== Coiled-coil domain containing 9 (CCDC9) in Chlorocebus sabaeus [A0A0D9S2H6] ==

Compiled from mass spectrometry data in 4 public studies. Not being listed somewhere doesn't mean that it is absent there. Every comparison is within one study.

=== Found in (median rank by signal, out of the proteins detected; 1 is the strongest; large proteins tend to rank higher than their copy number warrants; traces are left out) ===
• Vero E6 cells (Chlorocebus sabaeus with Severe acute respiratory syndrome coronavirus 2): rank 2600 of 4400 (3 studies, 2400 to 3000)
• COS-7 cells: rank 3600 of 7900 (1 study)
• Vero E6 cells: rank 2900 of 5100 (2 studies, 2600 to 3100)